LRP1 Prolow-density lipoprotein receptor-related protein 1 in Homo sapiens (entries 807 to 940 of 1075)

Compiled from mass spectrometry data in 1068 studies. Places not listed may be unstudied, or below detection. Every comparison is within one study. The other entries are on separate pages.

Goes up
- day 120 vs day 0 of differentiation — human cerebral organoids derived from stem cells — 1.4x (n=4)
- differentiated cells vs stem cells — differentiated epithelial cells of human colon organoids grown in vitro vs stem cells of human colon organoids grown in vitro — 1.8x (n=3)
- neurons vs neural progenitor cells — cortical neurons differentiated from human induced pluripotent stem cells vs neural progenitor cells differentiated from human induced pluripotent stem cells — 3.1x (n=6)
- cortical organoids (IDMA medium) vs undifferentiated iPSCs — 10-week cortical organoids differentiated from human induced pluripotent stem cells vs human induced pluripotent stem cells (UCLiOO017-A-1 line) — 2.1x (n=3)
- 14 days of differentiation (PBS) vs undifferentiated — human neural stem cells differentiated in culture for 14 days vs human neural stem cells in culture — 3.3x (n=3)
- 30 days of differentiation vs undifferentiated stem cells — human neocortex-derived neuroepithelial stem cell cultures — 2.5x (n=3)
- 60 days of differentiation vs undifferentiated stem cells — human neocortex-derived neuroepithelial stem cell cultures — 4x (n=3)
- 90 days of differentiation vs undifferentiated stem cells — human neocortex-derived neuroepithelial stem cell cultures — 4x (n=3)
- 120 days of differentiation vs undifferentiated stem cells — human neocortex-derived neuroepithelial stem cell cultures — 1.6x (n=2)
- embryoid body differentiation vs undifferentiated stem cells — embryoid bodies differentiated from human HS980 embryonic stem cells vs human HS980 embryonic stem cells — 1.4x (n=3)
- 5 µM FRB44 vs untreated — patient-derived GNS166 glioma stem cells cultured as adherent neural stem cell cultures — 2.3x (n=4)
- 5 µM FRB56 vs untreated — patient-derived GNS166 glioma stem cells cultured as adherent neural stem cell cultures — 2x (n=4)
- gefitinib-resistant HCC827/GR vs parental HCC827 — human HCC827 lung adenocarcinoma cells — 44x (n=3)
- TGFB1 (10 ng/mL, 48 h) vs untreated — human HCCLM3 hepatocellular carcinoma cells — 1.9x (n=3)
- MRPS27 knockout vs wild type — human HEK293 cells — 38x (n=4)
- MRPS31 knockout vs wild type — human HEK293 cells — 3.2x (n=4)
- COX6B1 knockout vs wild type — human HEK293 cells — 1.5x (n=3)
- ATPAF1, ATPAF2 and FMC1 triple knockout vs wild type — mitoplasts from human HEK293 cells — 2.5x (n=2)
- chronic heat stress 39 °C for 4 days vs 37 °C, wild type — human HEK293T cells — 1.9x (n=3)
- chronic heat stress 39 °C for 4 days vs 37 °C, Hsp90α knockout — human HEK293T cells — 2.1x (n=3)
- chronic heat stress 39 °C for 4 days vs 37 °C, Hsp90β knockout — human HEK293T cells — 2.6x (n=3)
- NDUFA8 knockout vs wild type — human HEK293T cells — 1.5x (n=3)
- day 12 of hepatogenic differentiation vs day 0 undifferentiated — human induced pluripotent stem cells undergoing hepatogenic differentiation — 3.3x (n=4)
- vaccinia virus infection (18 h) vs mock — human HFFF-TERT fibroblasts, cell-surface glycoprotein enrichment — 1.7x (n=2)
- venetoclax-azacitidine resistant subline vs parental — human HL-60 acute myeloid leukemia cells — 1.6x (n=4)
- miR-940 overexpression vs control pre-miR transfection — human HT-1080 fibrosarcoma cells — 15x (n=4)
- PSTK knockout vs wild type — human HT-1080 cells — 1.8x (n=5)
- PSTK knockout vs wild type, both treated with BSO — human HT-1080 cells — 2.3x (n=5)
- ionizing radiation-induced senescence vs proliferating cells — human hTERT RPE-1 retinal pigment epithelial cells — 1.7x (n=4)
- induced hepatocytes vs iPSCs, both control — induced hepatocytes differentiated from human iPSCs in culture vs human induced pluripotent stem cells — 2.3x (n=5)
- Ngn2-induced neurons (18 days) vs hiPSCs — human hiPSC-derived Ngn2-induced neurons vs human hiPSCs — 2.8x (n=2)
- differentiation time point 10 vs time point 1 — human iPSC-derived NGN2-induced glutamatergic neurons — 2x (n=2)
- 9 days of differentiation vs undifferentiated iPSCs — human iPSC-derived NGN2-induced glial-free excitatory neurons (igNeurons) differentiated from iPSCs — 2x (n=3)
- day 40 neurons vs undifferentiated iPSCs — human iPSC-derived NGN2-induced glial-free excitatory neurons (igNeurons) differentiated from iPSCs — 2.6x (n=3)
- day 14 of neuronal induction vs undifferentiated iPSCs — human iPSC-derived cells carrying doxycycline-inducible NGN2, cultured feeder-free — 1.5x (n=3)
- day 60 vs day 5 of maturation, cTnC D65A mutant — human iPSC-derived cardiomyocytes — 4x (n=3)
- day 7 of neuronal differentiation vs undifferentiated iPSCs — human KOLF2.1J iPSCs differentiated into neurons in culture — 1.6x (n=5)
- day 14 of neuronal differentiation vs undifferentiated iPSCs — human KOLF2.1J iPSCs differentiated into neurons in culture — 1.7x (n=5)
- day 21 of neuronal differentiation vs undifferentiated iPSCs — human KOLF2.1J iPSCs differentiated into neurons in culture — 1.6x (n=5)
- day 11 of differentiation vs day 0 iPSCs — human Ff-I01 iPSCs differentiated into hepatocyte-like cells in 2D culture — 3.2x (n=3)
- day 13 of differentiation vs day 0 iPSCs — human Ff-I01 iPSCs differentiated into hepatocyte-like cells in 2D culture — 7.2x (n=3)
- day 17 of differentiation vs day 0 iPSCs — human Ff-I01 iPSCs differentiated into hepatocyte-like cells in 2D culture — 7.2x (n=2)
- day 21 of differentiation vs day 0 iPSCs — human Ff-I01 iPSCs differentiated into hepatocyte-like cells in 2D culture — 2.5x (n=3)
- pitavastatin (24 h) vs DMSO, in BRAF-inhibitor resistant cells — human K029A melanoma cells — 1.7x (n=3)
- chronic BRAF-inhibitor resistant vs parental, both DMSO-treated — human K029A melanoma cells — 1.9x (n=3)
- pitavastatin (24 h) vs DMSO, in LacZ-expressing cells — chronically BRAF-inhibitor adapted human K029A melanoma cells — 1.3x (n=3)
- day 34 vs day 22 of differentiation — kidney organoids differentiated from human induced pluripotent stem cells — 1.6x (n=3)
- TGF-β1 (72 h) vs untreated — culture medium of human kidney PDGFRβ+ mesenchymal cells — 1.3x (n=3)
- hepatocellular carcinoma vs intrahepatic cholangiocarcinoma on normal liver — fresh-frozen tumour tissue from patients with liver or bile duct cancers — 1.9x (n=6)
- day 15 of differentiation vs day 0, wild type — human LUHMES cells differentiated towards neurons in culture — quantified only in WT day 15 (n=3)
- TGF-β1 (10 days) vs untreated — human MCF10A cells — 1.8x (n=2)
- NEDD4 siRNA knockdown vs control siRNA — human MDA-MB-231 breast cancer cells — 1.8x (n=3)
- palbociclib (7 days) vs DMSO, in serum-containing medium — human MDA-MB-231 breast cancer cells — 2.9x (n=2)
- palbociclib (7 days) vs DMSO, serum-free medium for the last 24 h — human MDA-MB-231 breast cancer cells — 2x (n=3)
- talazoparib (50 nM, 48 h) vs DMSO — human MEL202 uveal melanoma cells with SF3B1 R625G mutation — 1.4x (n=3)
- doxycycline-induced EWSR1-FLI1 knockdown vs untreated — human MHH-ES-1 Ewing sarcoma cells with doxycycline-inducible EWSR1-FLI1 shRNA — 2.2x (n=3)
- M2c (M-CSF, then IL-10) vs M1 (GM-CSF, then LPS and IFN-γ) — primary human monocyte-derived macrophages differentiated in vitro from blood CD14+ monocytes — 6.8x (n=4)
- CAF-induced MDSC vs immature dendritic cells — monocyte-derived myeloid cells from healthy human blood donors — 2.5x (n=3)
- doxycycline-induced CDS2 knockout vs DMSO vehicle — human OMM2.5 uveal melanoma cells expressing Cas9 with a doxycycline-inducible CDS2 sgRNA — 1.8x (n=3)
- RMC-7977 (24 h) vs DMSO — human PANC-1 pancreatic cancer cells — 1.7x (n=3)
- RMC-7977 (168 h) vs DMSO — human PANC-1 pancreatic cancer cells — 2.5x (n=3)
- pancreatoblastoma vs normal — formalin-fixed paraffin-embedded pancreas tissue from people — 4.2x (n=9)
- pancreatic ductal adenocarcinoma vs normal — formalin-fixed paraffin-embedded pancreas tissue from people — 8x (n=9)
- day 59 duct-like organoids vs day 13 pancreatic progenitors — pancreatic cells differentiated in vitro from human embryonic stem cell line HUES8 — 1.6x (n=3)
- doxycycline-induced EWSR1-FLI1 knockdown vs untreated — human RD-ES Ewing sarcoma cells with doxycycline-inducible EWSR1-FLI1 shRNA — 1.8x (n=3)
- day 3 vs day 0 of neuronal induction, 2D culture — human ReNcell neural stem cells differentiated into neurons — 2.9x (n=2)
- day 8 vs day 0 of neuronal induction, 2D culture — human ReNcell neural stem cells differentiated into neurons — 3.7x (n=2)
- day 18 vs day 0 of neuronal induction, 2D culture — human ReNcell neural stem cells differentiated into neurons — 4.7x (n=2)
- day 3 vs day 0 of neuronal induction, 3D culture — human ReNcell neural stem cells differentiated into neurons — 1.8x (n=2); this study has 2 more such comparisons
- FT671 vs DMSO, undifferentiated — human SH-SY5Y neuroblastoma cells — 2x (n=3)
- retinoic acid in 10% FBS for 6 days vs undifferentiated — human SH-SY5Y neuroblastoma cells — 1.9x (n=3)
- retinoic acid then retinoic acid plus TPA in 10% FBS for 6 days vs undifferentiated — human SH-SY5Y neuroblastoma cells — 2x (n=3)
- differentiation for 10 days vs undifferentiated, wild type — human SH-SY5Y neuroblastoma cells — 1.6x (n=3)
- 3D culture vs 2D culture — human SK-HEP-1 hepatocellular carcinoma cells — 2.3x (n=4)
- EZH2 inhibitor vs DMSO — human SU-DHL-6 diffuse large B cell lymphoma cells — 1.7x (n=4)
- DOT1L inhibitor plus EZH2 inhibitor vs DMSO — human SU-DHL-6 diffuse large B cell lymphoma cells — 1.6x (n=4)
- hypoxia vs normoxia, both at pH 7.4 — human SW1222 colorectal cancer cells — 2.4x (n=3)
- hypoxia vs normoxia, both at pH 6.4 — human SW1222 colorectal cancer cells — 2.4x (n=3)
- Pladienolide B (1.5 nM, 48 h) vs untreated — human SW620 colorectal adenocarcinoma cells — 1.3x (n=3)
- 2% DMSO vs N2B27 medium without DMSO — human naive pluripotent stem cells differentiated in 2D culture toward trophectoderm — 2.3x
- temozolomide for 3 days vs untreated — human U251 glioblastoma cells under continuous temozolomide treatment — 1.9x (n=5)
- temozolomide for 6 days vs untreated — human U251 glioblastoma cells under continuous temozolomide treatment — 2.1x (n=5)
- temozolomide for 10 days vs untreated — human U251 glioblastoma cells under continuous temozolomide treatment — 1.8x (n=5)
- temozolomide for 13 days vs untreated — human U251 glioblastoma cells under continuous temozolomide treatment — 1.9x (n=5)
- Nutlin-3a (24 h) vs DMSO, in parental cells — human U2OS osteosarcoma cells — 2.2x (n=10)
- Nutlin-3a (24 h) vs DMSO, in RFX7 knock-out cells — human U2OS osteosarcoma cells — 1.9x (n=10)

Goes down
- riboflavin-deficient vs 1 µM riboflavin medium, 96 h — human A375 melanoma cells — 1.6x (n=5)
- influenza A virus infection (18 h) vs mock — human A549 cells — 2x (n=3)
- SARS-CoV-2 infection (24 h) vs uninfected — human A549-ACE2 cells — 1.3x (n=2)
- adrenocortical tumour vs normal adrenal tissue — adrenal gland tissue from children — 4.1x (n=32)
- nsp15 H235A EndoU mutant vs wild-type SARS-CoV-2 (72 h) — human stem cell-derived lung alveolar type II epithelial cells — 1.7x (n=3)
- nsp15 K290A EndoU mutant vs wild-type SARS-CoV-2 (72 h) — human stem cell-derived lung alveolar type II epithelial cells — 1.8x (n=3)
- about 26 weeks vs about 20 weeks of gestation — albumin-depleted amniotic fluid from pregnant women — 1.4x (n=7)
- about 31-33 weeks vs about 20 weeks of gestation — albumin-depleted amniotic fluid from pregnant women — 1.3x (n=7)
- term vs second trimester gestation — extracellular vesicles isolated from human amniotic fluid — 2.7x (n=6)
- ulcerative colitis affected area vs control — ascending colon biopsies from pediatric patients — 1.8x (n=30)
- prototypic OROV BeAn infection vs mock — brain organoids derived from human induced pluripotent stem cells — 1.8x (n=3)
- novel reassortant OROV infection vs mock — brain organoids derived from human induced pluripotent stem cells — 1.7x (n=3)
- triple-negative breast tumor vs matched adjacent non-tumor tissue — surgically resected breast tissue from patients with triple-negative breast cancer — 1.6x (n=9)
- RS-35d (20 µM, 24 h) vs DMSO vehicle — human BxPC-3 pancreatic ductal adenocarcinoma cells — 2.4x (n=3)
- TNFa-mix vs untreated — human Caco-2 cells — 2.1x (n=6)
- alpha variant SARS-CoV-2 (3 days) vs not infected — human Calu-3 lung adenocarcinoma cells — 1.3x (n=3)
- alpha variant SARS-CoV-2 (7 days) vs not infected — human Calu-3 lung adenocarcinoma cells — 1.5x (n=3)
- IFNα2a vs untreated — cell surface-enriched proteins from primary human CD14+ monocytes cultured overnight — 2.8x (n=5)
- 0.1% blood spike-in vs no blood — cerebrospinal fluid from human donors — 1.9x (n=4)
- Plasmax vs DMEM culture medium — human CRL-1620 brain cancer cells — 2.8x (n=3)
- FBL knockdown vs scrambled control, 48 h — cultured human cells — 1.4x (n=3)
- FBL knockdown vs scrambled control, 96 h — cultured human cells — 1.5x (n=3)
- DTT vs untreated — human dermal fibroblasts — 4.1x (n=3)
- DTT vs no DTT, both with PDGF — human dermal fibroblasts — 3.8x (n=3)
- Barrett's esophagus vs normal esophagus — esophageal biopsies from humans — 2x (n=5)
- HSV-1 infection 36 h vs 0 h — human gingival fibroblasts cultured in vitro — 1.8x (n=3)
- HSV-1 infection 48 h vs 0 h — human gingival fibroblasts cultured in vitro — 1.8x (n=3)
- HSV-1 infection 72 h vs 0 h — human gingival fibroblasts cultured in vitro — 1.9x (n=3)
- KRAS G13D vs wild-type KRAS expression — human HEK293 Flp-In T-REx cells with tetracycline-induced KRAS-APEX2 fusion — 1.7x (n=3)
- hypoxia (1% O2, 1 week) vs normoxia (21% O2) — human HEK293 wild-type cells — 2.3x (n=3)
- HBO1 overexpression vs empty vector — human HEK293T cells — quantified only in vector control (n=3)
- MLN4924 vs DMSO in complete medium — human HEK293T cells — 1.6x (n=4)
- MG132 vs DMSO in cysteine-free medium — human HEK293T cells — 2.8x (n=4)
- MLN4924 vs DMSO in cysteine-free medium — human HEK293T cells — 2x (n=4)
- 5 µM tebufenpyrad vs DMSO control, 24 h — differentiated human HepaRG liver cells — 1.9x (n=3)
- 10 µM tebufenpyrad vs DMSO control, 24 h — differentiated human HepaRG liver cells — 2.1x (n=3)
- 10 µM tebufenpyrad vs DMSO, 24 h — differentiated human HepaRG liver cells — 1.7x (n=3)
- low-dose deoxynivalenol vs DMSO vehicle — differentiated human HepaRG hepatocyte-like cells — 1.6x (n=4)
- HNF4A DNA-binding domain deletion vs wild type, at day 9 — hepatic progenitor cells (day 9 of differentiation) derived from human embryonic stem cells — 4.4x (n=4)
- HNF4A DNA-binding domain deletion vs wild type, at day 16 — immature hepatocytes (day 16 of differentiation) derived from human embryonic stem cells — 3.8x (n=4)
- HCMV infection (48 h) vs mock, in wild-type cells — human HFF-1 foreskin fibroblasts — 1.6x (n=4)
- HCMV infection (72 h) vs mock, in wild-type cells — human HFF-1 foreskin fibroblasts — 1.9x (n=4)
- HCMV infection (48 h) vs mock, in ZAP knockout cells — human HFF-1 foreskin fibroblasts — 1.7x (n=4)
- HCMV infection (72 h) vs mock, in ZAP knockout cells — human HFF-1 foreskin fibroblasts — 1.8x (n=4)
- MVA infection (8 h) vs mock-infected — human HFFF-TERT telomerase-immortalised foreskin fibroblasts — 1.4x (n=2)
- MVA infection (12 h) vs mock-infected — human HFFF-TERT telomerase-immortalised foreskin fibroblasts — 1.6x (n=2)
- MVA infection with cytosine arabinoside (18 h) vs mock-infected — human HFFF-TERT telomerase-immortalised foreskin fibroblasts — 1.4x (n=2)
- Torin2 (24 h) vs DMSO — human HMC3 microglial cells — 1.6x (n=3)